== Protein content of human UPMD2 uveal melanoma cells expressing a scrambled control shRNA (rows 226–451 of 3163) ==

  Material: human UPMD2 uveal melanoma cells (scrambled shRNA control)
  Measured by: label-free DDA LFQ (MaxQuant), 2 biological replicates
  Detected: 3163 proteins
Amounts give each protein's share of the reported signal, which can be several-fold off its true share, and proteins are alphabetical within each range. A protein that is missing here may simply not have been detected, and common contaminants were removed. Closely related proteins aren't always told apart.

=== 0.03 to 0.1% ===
gene	protein_id
ABCF1	Q8NE71
ACAA2	P42765
ACADVL	P49748
ACSL1	P33121
ACSL3	O95573
ACTC1/ACTG2/ACTA1/…	P68032
ACTR3	P61158
AFG3L2	Q9Y4W6
AK2	P54819
AKR1B1	P15121
ALDH1B1	P30837
ALDH7A1	P49419
ALDH9A1	P49189
ANP32A	P39687
ANP32B	Q92688
AP2B1	P63010
APEX1	P27695
ARF1	P84077
ARHGEF2	Q92974
ASAH1	Q13510
ATAD3A	Q9NVI7
ATP5F1C	P36542
ATP5PB	P24539
ATP5PO	P48047
ATP6V1B2	P21281
CACYBP	Q9HB71
CAD	P27708
CAP1	Q01518
CAPN1	P07384
CAPN2	P17655
CBR1	P16152
CCAR2	Q8N163
CCT5	P48643
CHD4	Q14839
CLIC1	O00299
CNDP2	Q96KP4
CNP	P09543
COPB1	P53618
COPB2	P35606
COPG1	Q9Y678
CORO1C	Q9ULV4
CRYAB	P02511
CTNNA1	P35221
CTTN	Q14247
CUL3	Q13618
CYB5R3	P00387
CYC1	P08574
CYFIP1	Q7L576
DBN1	Q16643
DCTN1	E7EX90
DDOST	P39656
DDX1	Q92499
DDX3X	O00571
DECR1	Q16698
DLD	P09622
DNM2	P50570
DPYSL2	A0A1C7CYX9
ECPAS	Q5VYK3
EEA1	Q15075
EFTUD2	Q15029
EIF3B	P55884
EIF3D	O15371
EIF3L	Q9Y262
EIF5A/EIF5AL1/EIF5A2	P63241
EIF5B	O60841
ENO3	P13929
EPB41L3	A8K968
EPHX1	P07099
FAH	P16930
FARSB	Q9NSD9
FLII	Q13045
FLNB	O75369
FUBP1	Q96AE4
G3BP1	Q13283
G6PD	P11413
GART	P22102
GGH	Q92820
GLO1	Q04760
GLUD1	P00367
GNB1	P62873
GOT1	P17174
GPD2	P43304
GPNMB	Q14956
GSPT1	P15170
GSR	P00390
GSTO1	P78417
GYS1	P13807
HADHB	P55084
HARS1	P12081
HDGF	P51858
HNRNPA3	P51991
HNRNPH1	P31943
HNRNPUL1	Q9BUJ2
HSPA6/HSPA7	P17066
HYOU1	Q9Y4L1
IDH2	P48735
IGF2R	P11717
ILF2	Q12905
IMPDH2	P12268
IPO4	Q8TEX9
IPO5	O00410
IPO9	Q96P70
ISYNA1	Q9NPH2
ITGB1	P05556
KARS1	Q15046
KIF5B	P33176
LRP1	Q07954
LRRC59	Q96AG4
MACROH2A1	O75367
MATR3	P43243
MCAM	P43121
MIF	P14174
MTCH2	Q9Y6C9
MYBBP1A	Q9BQG0
MYH14	Q7Z406
MYO18A	Q92614
MYO1B	O43795
MYO1C	O00159
MYO5A	Q9Y4I1
NDUFS1	P28331
NDUFS2	O75306
NES	P48681
NLN	Q9BYT8
NOMO2/NOMO3	Q5JPE7
NONO	Q15233
NOP56	O00567
NPEPPS	P55786
NUDC	Q9Y266
NUMA1	Q14980
OGDH	Q02218
OLA1	Q9NTK5
OPA1	E5KLJ9
PAICS	P22234
PARK7	Q99497
PCK2	Q16822
PDIA6	Q15084
PEBP1	P30086
PFKL	P17858
PFKP	Q01813
PGD	P52209
PGM2	Q96G03
PLIN3	O60664
PLS3	P13797
PMEL	P40967
PPIB	P23284
PPP1CA	P62136
PRDX2	P32119
PRDX6	P30041
PRKCSH	P14314
PRPF19	Q9UMS4
PRPF8	Q6P2Q9
PSMA1	P25786
PSMA6	P60900
PSMA7	O14818
PSMC3	P17980
PSMC4	P43686
PSMC6	P62333
PSMD11	O00231
PSMD3	O43242
PSMD7	P51665
QARS1	P47897
RAB3GAP1	Q15042
RAB3GAP2	Q9H2M9
RAB7A	P51149
RACK1	P63244
RANBP2	P49792
RCC2	Q9P258
RNH1	P13489
RNPEP	Q9H4A4
RPL11	P62913
RPL12	P30050
RPL14	P50914
RPL15	P61313
RPL18	Q07020
RPL8	P62917
RPN2	P04844
RPS18	P62269
RPS2	P15880
RPS4X	P62701
RPS5	P46782
RPS6	P62753
RPS6KA3	P51812
RPS8	P62241
RPS9	P46781
RTCB	Q9Y3I0
RUVBL1	Q9Y265
RUVBL2	Q9Y230
SARS1	P49591
SDHA	P31040
SEPTIN11	Q9NVA2
SEPTIN2	Q15019
SEPTIN7	Q16181
SEPTIN9	Q9UHD8
SF3B1	O75533
SFPQ	P23246
SFXN1	Q9H9B4
SLC7A5	Q01650
SMARCA4	P51532
SMS	P52788
SOD1	P00441
SORD	Q00796
SRRT	Q9BXP5
SRSF6	Q13247
SSRP1	Q08945
SUPT16H	Q9Y5B9
TBCD	Q9BTW9
TNPO1	Q92973
TOMM70	O94826
TPM4	P67936
TUBB4A	P04350
TUBB8	Q3ZCM7
TXNDC5	Q8NBS9
UBA2	Q9UBT2
UBR4	Q5T4S7
UPF1	Q92900
UQCRC1	P31930
USO1	O60763
USP14	P54578
USP5	P45974
VDAC3	Q9Y277
XPO1	O14980
YARS1	P54577
YBX1	P67809
YWHAB	P31946
YWHAG	P61981
YWHAQ	P27348